## Cystine-binding periplasmic protein (fliY) in Citrobacter rodentium

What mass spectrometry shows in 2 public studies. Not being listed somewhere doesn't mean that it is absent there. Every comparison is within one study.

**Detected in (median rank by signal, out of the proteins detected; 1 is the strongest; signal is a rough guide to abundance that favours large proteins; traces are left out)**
  colon epithelium (Mus musculus with Citrobacter rodentium) — rank 4200 of 6300 (1 study)

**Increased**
  EpCAM+ colonic epithelial cells sorted from distal colon of C57BL/6 mice; wild-type C. rodentium-attached cells (6 dpi) vs uninfected: 29-fold (n=3)
  EpCAM+ colonic epithelial cells sorted from distal colon of C57BL/6 mice; CRM12 C. rodentium-attached cells (6 dpi) vs uninfected: 8.5-fold (n=3)
  EpCAM+ colonic epithelial cells sorted from distal colon of C57BL/6 mice; C. rodentium-attached vs non-attached cells, wild-type infection at 6 dpi: 13-fold (n=3)
  EpCAM+ colonic epithelial cells sorted from distal colon of C57BL/6 mice; C. rodentium-attached vs non-attached cells, CRM12 infection at 6 dpi: 4.3-fold (n=3)